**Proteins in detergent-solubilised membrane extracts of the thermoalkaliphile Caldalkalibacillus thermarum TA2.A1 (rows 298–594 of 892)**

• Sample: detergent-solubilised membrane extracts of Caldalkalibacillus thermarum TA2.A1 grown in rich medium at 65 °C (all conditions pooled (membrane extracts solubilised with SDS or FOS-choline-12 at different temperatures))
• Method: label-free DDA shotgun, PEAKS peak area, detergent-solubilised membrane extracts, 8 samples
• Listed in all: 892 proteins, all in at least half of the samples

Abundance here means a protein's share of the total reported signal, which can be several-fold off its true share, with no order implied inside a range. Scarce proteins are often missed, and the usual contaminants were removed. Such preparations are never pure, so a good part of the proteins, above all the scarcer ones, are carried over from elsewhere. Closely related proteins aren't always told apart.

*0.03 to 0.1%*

| Gene or accession | Protein |
| --- | --- |
| QZT32581.1 | UDP-N-acetylmuramoyl-tripeptide--D-alanyl-D-alanine ligase |
| QZT32624.1 | 1-acyl-sn-glycerol-3-phosphate acyltransferase |
| QZT32821.1 | signal recognition particle protein |
| QZT32849.1 | dihydroxy-acid dehydratase |
| QZT32961.1 | DUF3388 domain-containing protein |
| QZT32995.1 | translation elongation factor Ts |
| QZT33108.1 | DUF881 domain-containing protein |
| QZT33189.1 | DUF1885 family protein |
| QZT33190.1 | molybdenum cofactor guanylyltransferase |
| QZT33282.1 | thiamine phosphate synthase |
| QZT33314.1 | GTP 3' 8-cyclase MoaA |
| QZT33389.1 | formate dehydrogenase accessory protein FdhE |
| QZT33402.1 | translation elongation factor 4 |
| QZT33431.1 | efflux RND transporter permease subunit |
| QZT33463.1 | alanine--tRNA ligase |
| QZT33509.1 | septum site-determining protein MinC |
| QZT33515.1 | SPOR domain-containing protein |
| QZT33547.1 | homocysteine synthase |
| QZT33601.1 | thioredoxin |
| QZT33620.1 | electron transfer flavoprotein subunit alpha/FixB family protein |
| QZT33628.1 | transketolase |
| QZT33638.1 | diaminopimelate epimerase |
| QZT33809.1 | plasmid pRiA4b ORF-3 family protein |
| QZT33847.1 | uroporphyrinogen decarboxylase |
| QZT33861.1 | SsrA-binding protein SmpB |
| QZT33862.1 | ribonuclease R |
| QZT34039.1 | WecB/TagA/CpsF family glycosyltransferase |
| QZT34160.1 | NADH-quinone oxidoreductase subunit NuoH |
| QZT34177.1 | UDP-N-acetylglucosamine 2-epimerase (non-hydrolyzing) |
| QZT34287.1 | AAA family ATPase |
| QZT34304.1 | magnesium transporter |
| QZT34315.1 | serine--tRNA ligase |
| QZT34321.1 | PAS domain S-box protein |
| QZT34349.1 | aminoacyl-tRNA hydrolase |
| QZT34379.1 | lysine--tRNA ligase |
| QZT34395.1 | PIN/TRAM domain-containing protein |
| QZT34407.1 | transcription termination/antitermination protein NusG |
| QZT34448.1 | DNA-directed RNA polymerase subunit alpha |
| QZT34493.1 | phosphoglucosamine mutase |
| QZT34494.1 | glutamine--fructose-6-phosphate transaminase (isomerizing) |
| QZT34646.1 | cobalamin-binding protein |
| QZT34653.1 | Asp-tRNA(Asn)/Glu-tRNA(Gln) amidotransferase subunit GatA |
| QZT34886.1 | heavy metal translocating P-type ATPase |
| QZT34910.1 | CBS domain-containing protein |
| QZT34925.1 | sensor domain-containing diguanylate cyclase |
| QZT34946.1 | citrate synthase |
| QZT34965.1 | ABC transporter ATP-binding protein |
| QZT34992.1 | phenylalanine--tRNA ligase subunit beta |
| QZT35069.1 | septation ring formation regulator EzrA |
| QZT35208.1 | lysophospholipase |
| QZT35389.1 | aminomethyl-transferring glycine dehydrogenase subunit GcvPA |
| QZT35469.1 | kinase/pyrophosphorylase |

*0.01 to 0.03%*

| Gene or accession | Name |
| --- | --- |
| QZT32496.1 | cadmium-translocating P-type ATPase |
| QZT32500.1 | DUF1446 domain-containing protein |
| QZT32575.1 | peroxiredoxin |
| QZT32651.1 | acetyl-CoA carboxylase biotin carboxylase subunit |
| QZT32655.1 | bifunctional methylenetetrahydrofolate dehydrogenase/methenyltetrahydrofolate cyclohydrolase FolD |
| QZT32664.1 | sporulation transcription factor Spo0A |
| QZT32695.1 | glycine cleavage system aminomethyltransferase GcvT |
| QZT32711.1 | demethylmenaquinone methyltransferase |
| QZT32728.1 | YpiF family protein |
| QZT32735.1 | 4-hydroxy-tetrahydrodipicolinate reductase |
| QZT32751.1 | asparagine--tRNA ligase |
| QZT32761.1 | malate synthase A |
| QZT32790.1 | nicotinate phosphoribosyltransferase |
| QZT32806.1 | Asp23/Gls24 family envelope stress response protein |
| QZT32807.1 | DAK2 domain-containing protein |
| QZT32813.1 | ACP S-malonyltransferase |
| QZT32824.1 | ribosome maturation factor RimM |
| QZT32828.1 | ribosome biogenesis GTPase YlqF |
| QZT32864.1 | fructosamine kinase family protein |
| QZT32891.1 | YdiU family protein |
| QZT32901.1 | peroxiredoxin |
| QZT32911.1 | MBL fold metallo-hydrolase |
| QZT32918.1 | pyridoxine/pyridoxal/pyridoxamine kinase |
| QZT32923.1 | transcriptional repressor LexA |
| QZT32950.1 | glycine C-acetyltransferase |
| QZT32956.1 | TIGR00282 family metallophosphoesterase |
| QZT32994.1 | UMP kinase |
| QZT33002.1 | chemotaxis protein CheW |
| QZT33003.1 | chemotaxis protein CheA |
| QZT33027.1 | ATP-dependent protease ATPase subunit HslU |
| QZT33063.1 | hypothetical protein HUR95_12145 |
| QZT33080.1 | alkyl hydroperoxide reductase subunit F |
| QZT33095.1 | DivIVA domain-containing protein |
| QZT33122.1 | adenosylhomocysteinase |
| QZT33129.1 | N-acetyltransferase |
| QZT33139.1 | DUF2129 domain-containing protein |
| QZT33144.1 | thiol-disulfide oxidoreductase ResA |
| QZT33150.1 | 6 7-dimethyl-8-ribityllumazine synthase |
| QZT33151.1 | bifunctional 3 4-dihydroxy-2-butanone-4-phosphate synthase/GTP cyclohydrolase II |
| QZT33182.1 | deoxyribonuclease IV |
| QZT33197.1 | N-acetyltransferase |
| QZT33201.1 | hypothetical protein HUR95_12975 |
| QZT33269.1 | ornithine--oxo-acid transaminase |
| QZT33284.1 | protease HtpX |
| QZT33301.1 | rhomboid family intramembrane serine protease |
| QZT33306.1 | phosphonate ABC transporter ATP-binding protein |
| QZT33308.1 | ThiF family adenylyltransferase |
| QZT33310.1 | molybdenum cofactor biosynthesis protein MoaE |
| QZT33317.1 | molybdopterin molybdotransferase MoeA |
| QZT33332.1 | penicillin-binding protein 2 |
| QZT33373.1 | HDIG domain-containing protein |
| QZT33374.1 | PhoH family protein |
| QZT33400.1 | heat-inducible transcriptional repressor HrcA |
| QZT33406.1 | 30S ribosomal protein S20 |
| QZT33409.1 | RNA polymerase sigma factor |
| QZT33436.1 | type I glutamate--ammonia ligase |
| QZT33469.1 | Rrf2 family transcriptional regulator |
| QZT33471.1 | ABC transporter ATP-binding protein |
| QZT33516.1 | hypothetical protein HUR95_14905 |
| QZT33517.1 | pilus assembly protein PilM |
| QZT33527.1 | valine--tRNA ligase |
| QZT33532.1 | porphobilinogen synthase |
| QZT33534.1 | hydroxymethylbilane synthase |
| QZT33599.1 | aspartate kinase |
| QZT33624.1 | long-chain fatty acid--CoA ligase |
| QZT33627.1 | transposase |
| QZT33636.1 | NAD(P)/FAD-dependent oxidoreductase |
| QZT33689.1 | DNA cytosine methyltransferase |
| QZT33726.1 | recombinase family protein |
| QZT33731.1 | NAD(P)/FAD-dependent oxidoreductase |
| QZT33732.1 | penicillin-binding transpeptidase domain-containing protein |
| QZT33735.1 | NifU family protein |
| QZT33761.1 | U32 family peptidase |
| QZT33813.1 | extracellular solute-binding protein |
| QZT33827.1 | hypothetical protein HUR95_16735 |
| QZT33840.1 | acetyl-CoA C-acetyltransferase |
| QZT33848.1 | ferrochelatase |
| QZT33854.1 | KamA family radical SAM protein |
| QZT33875.1 | transposase |
| QZT34036.1 | polysaccharide pyruvyl transferase CsaB |
| QZT34051.1 | iron-containing alcohol dehydrogenase family protein |
| QZT34059.1 | LCP family protein |
| QZT34061.1 | hypothetical protein HUR95_01070 |
| QZT34063.1 | DUF86 domain-containing protein |
| QZT34092.1 | ABC transporter ATP-binding protein |
| QZT34097.1 | CoA-acylating methylmalonate-semialdehyde dehydrogenase |
| QZT34104.1 | Zn-dependent hydrolase |
| QZT34156.1 | NADH-quinone oxidoreductase subunit L |
| QZT34176.1 | acetyl-CoA C-acetyltransferase |
| QZT34179.1 | serine hydroxymethyltransferase |
| QZT34180.1 | TIGR01440 family protein |
| QZT34184.1 | threonylcarbamoyl-AMP synthase |
| QZT34192.1 | class II fructose-bisphosphatase |
| QZT34201.1 | acetyl-CoA C-acetyltransferase |
| QZT34222.1 | N-acetylglucosamine-specific PTS transporter subunit IIBC |
| QZT34239.1 | isocitrate lyase |
| QZT34253.1 | hypothetical protein HUR95_02235 |
| QZT34261.1 | 50S ribosomal protein L9 |
| QZT34262.1 | DHH family phosphoesterase |
| QZT34264.1 | 30S ribosomal protein S18 |
| QZT34282.1 | sugar ABC transporter substrate-binding protein |
| QZT34286.1 | ParB/RepB/Spo0J family partition protein |
| QZT34293.1 | protein jag |
| QZT34298.1 | chromosomal replication initiator protein DnaA |
| QZT34299.1 | DNA polymerase III subunit beta |
| QZT34305.1 | molybdate ABC transporter substrate-binding protein |
| QZT34314.1 | pyridoxal 5'-phosphate synthase glutaminase subunit PdxT |
| QZT34332.1 | stage 0 sporulation family protein |
| QZT34335.1 | 16S rRNA (cytidine(1402)-2'-O)-methyltransferase |
| QZT34337.1 | methionine--tRNA ligase |
| QZT34341.1 | Veg family protein |
| QZT34351.1 | transcription-repair coupling factor |
| QZT34387.1 | CtsR family transcriptional regulator |
| QZT34396.1 | 2-C-methyl-D-erythritol 4-phosphate cytidylyltransferase |
| QZT34399.1 | cysteine--tRNA ligase |
| QZT34400.1 | 23S rRNA (guanosine(2251)-2'-O)-methyltransferase RlmB |
| QZT34414.1 | DNA-directed RNA polymerase subunit beta' |
| QZT34422.1 | 50S ribosomal protein L23 |
| QZT34441.1 | adenylate kinase |
| QZT34452.1 | tRNA pseudouridine(38-40) synthase TruA |
| QZT34521.1 | ABC transporter ATP-binding protein |
| QZT34526.1 | transposase |
| QZT34535.1 | glutamate 5-kinase |
| QZT34536.1 | glutamate-5-semialdehyde dehydrogenase |
| QZT34554.1 | type II toxin-antitoxin system PemK/MazF family toxin |
| QZT34584.1 | polyamine aminopropyltransferase |
| QZT34587.1 | MogA/MoaB family molybdenum cofactor biosynthesis protein |
| QZT34610.1 | 5-(carboxyamino)imidazole ribonucleotide mutase |
| QZT34611.1 | 5-(carboxyamino)imidazole ribonucleotide synthase |
| QZT34613.1 | phosphoribosylaminoimidazolesuccinocarboxamide synthase |
| QZT34615.1 | phosphoribosylformylglycinamidine synthase subunit PurQ |
| QZT34618.1 | phosphoribosylglycinamide formyltransferase |
| QZT34619.1 | bifunctional phosphoribosylaminoimidazolecarboxamide formyltransferase/IMP cyclohydrolase |
| QZT34635.1 | DUF3048 domain-containing protein |
| QZT34655.1 | diacylglycerol kinase |
| QZT34663.1 | IS1634 family transposase |
| QZT34695.1 | SDR family oxidoreductase |
| QZT34739.1 | CRISPR-associated endoribonuclease Cas6 |
| QZT34740.1 | type I-B CRISPR-associated protein Cas8b1/Cst1 |
| QZT34765.1 | MBL fold metallo-hydrolase |
| QZT34776.1 | dipeptidase |
| QZT34792.1 | acryloyl-CoA reductase |
| QZT34825.1 | ATP-binding cassette domain-containing protein |
| QZT34845.1 | D-2-hydroxyacid dehydrogenase |
| QZT34864.1 | ABC transporter ATP-binding protein |
| QZT34868.1 | guanylate kinase |
| QZT34871.1 | TRAP transporter substrate-binding protein |
| QZT34880.1 | hypothetical protein HUR95_06410 |
| QZT34885.1 | metal-sensitive transcriptional regulator |
| QZT34908.1 | glucose-6-phosphate isomerase |
| QZT34920.1 | EAL domain-containing protein |
| QZT34939.1 | NAD-dependent malic enzyme |
| QZT34942.1 | pyruvate kinase |
| QZT34949.1 | response regulator transcription factor |
| QZT34956.1 | cytosolic protein |
| QZT34961.1 | primosomal protein DnaI |
| QZT34976.1 | threonine--tRNA ligase |
| QZT34979.1 | 50S ribosomal protein L20 |
| QZT34982.1 | extracellular solute-binding protein |
| QZT34991.1 | phenylalanine--tRNA ligase subunit alpha |
| QZT35027.1 | heavy metal translocating P-type ATPase |
| QZT35048.1 | multicopper oxidase family protein |
| QZT35053.1 | MBL fold metallo-hydrolase |
| QZT35081.1 | transposase |
| QZT35101.1 | class I SAM-dependent methyltransferase |
| QZT35116.1 | GTP pyrophosphokinase family protein |
| QZT35124.1 | hypothetical protein HUR95_07875 |
| QZT35127.1 | YjcG family protein |
| QZT35158.1 | helicase-exonuclease AddAB subunit AddA |
| QZT35160.1 | AAA family ATPase |
| QZT35177.1 | bis-aminopropyl spermidine synthase family protein |
| QZT35221.1 | hypothetical protein HUR95_00595 |
| QZT35232.1 | ABC transporter substrate-binding protein |
| QZT35250.1 | acyl-CoA dehydrogenase |
| QZT35251.1 | acyl-CoA dehydrogenase |
| QZT35256.1 | thioredoxin-dependent thiol peroxidase |
| QZT35271.1 | MgtC/SapB family protein |
| QZT35272.1 | glutamate--tRNA ligase |
| QZT35285.1 | diadenylate cyclase CdaA |
| QZT35290.1 | redox-sensing transcriptional repressor Rex |
| QZT35344.1 | ABC transporter permease |
| QZT35358.1 | tRNA 4-thiouridine(8) synthase ThiI |
| QZT35380.1 | elongation factor P |
| QZT35384.1 | transcriptional regulator ArgR |
| QZT35386.1 | lipoyl(octanoyl) transferase LipB |
| QZT35394.1 | flavodoxin-dependent (E)-4-hydroxy-3-methylbut-2-enyl-diphosphate synthase |
| QZT35401.1 | heme o synthase |
| QZT35414.1 | cytochrome ubiquinol oxidase subunit I |
| QZT35421.1 | 4-hydroxy-tetrahydrodipicolinate synthase |
| QZT35456.1 | ABC transporter ATP-binding protein |
| QZT35458.1 | glycine oxidase ThiO |
| QZT35468.1 | nodulation protein NfeD |
| QZT35477.1 | tRNA 2-thiouridine(34) synthase MnmA |
| QZT35494.1 | ATP-binding cassette domain-containing protein |
| QZT35514.1 | LamB/YcsF family protein |
| QZT35528.1 | hypothetical protein HUR95_17075 |

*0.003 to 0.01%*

| Id | Description |
| --- | --- |
| QZT32745.1 | amidohydrolase |
| QZT32795.1 | guanylate kinase |
| QZT32805.1 | 50S ribosomal protein L28 |
| QZT32855.1 | 1 4-dihydroxy-2-naphthoyl-CoA synthase |
| QZT32912.1 | DsrE/DsrF/DrsH-like family protein |
| QZT32988.1 | proline--tRNA ligase |
| QZT33089.1 | MurR/RpiR family transcriptional regulator |
| QZT33111.1 | UDP-N-acetylmuramate dehydrogenase |
| QZT33128.1 | acetyl-CoA carboxylase biotin carboxylase subunit |
| QZT33134.1 | nucleotidyltransferase |
| QZT33198.1 | Crp/Fnr family transcriptional regulator |
| QZT33266.1 | acetate--CoA ligase |
| QZT33430.1 | efflux RND transporter periplasmic adaptor subunit |
| QZT33472.1 | aspartate--tRNA ligase |
| QZT33487.1 | tRNA guanosine(34) transglycosylase Tgt |
| QZT33489.1 | Holliday junction branch migration DNA helicase RuvB |
| QZT33511.1 | rod shape-determining protein MreC |
| QZT33537.1 | ribosome biogenesis GTP-binding protein YihA/YsxC |
| QZT33540.1 | ATP-dependent protease ATP-binding subunit ClpX |
| QZT33541.1 | ATP-dependent Clp endopeptidase proteolytic subunit ClpP |
| QZT33853.1 | heme-dependent peroxidase |
| QZT33900.1 | prolipoprotein diacylglyceryl transferase |
| QZT33902.1 | excinuclease ABC subunit UvrA |
| QZT34048.1 | glycosyltransferase family 2 protein |
| QZT34137.1 | ABC transporter substrate-binding protein |
| QZT34199.1 | methylmalonyl Co-A mutase-associated GTPase MeaB |
| QZT34249.1 | 23S rRNA (pseudouridine(1915)-N(3))-methyltransferase RlmH |
| QZT34267.1 | CoA-transferase |
| QZT34317.1 | dipeptide ABC transporter ATP-binding protein |
| QZT34330.1 | cyclic-di-AMP receptor |
| QZT34334.1 | tRNA1(Val) (adenine(37)-N6)-methyltransferase |
| QZT34346.1 | bifunctional UDP-N-acetylglucosamine diphosphorylase/glucosamine-1-phosphate N-acetyltransferase GlmU |
| QZT34442.1 | type I methionyl aminopeptidase |
| QZT34450.1 | energy-coupling factor transporter ATPase |
| QZT34451.1 | energy-coupling factor transporter ATPase |
| QZT34519.1 | 23S rRNA (adenine(2503)-C(2))-methyltransferase RlmN |
| QZT34542.1 | NAD(P)H:quinone oxidoreductase |
| QZT34742.1 | type I-B CRISPR-associated protein Cas5b |
| QZT34893.1 | XRE family transcriptional regulator |
| QZT35057.1 | bifunctional 3-deoxy-7-phosphoheptulonate synthase/chorismate mutase |
| QZT35102.1 | acetate kinase |
| QZT35105.1 | molybdenum cofactor biosynthesis protein MoaB |
| QZT35159.1 | exonuclease SbcCD subunit D |
| QZT35328.1 | C40 family peptidase |
| QZT35402.1 | conserved virulence factor C family protein |
| QZT35441.1 | inositol monophosphatase family protein |
| QZT35452.1 | Asp23/Gls24 family envelope stress response protein |
| QZT35467.1 | zinc-binding dehydrogenase |
| QZT35479.1 | preprotein translocase subunit YajC |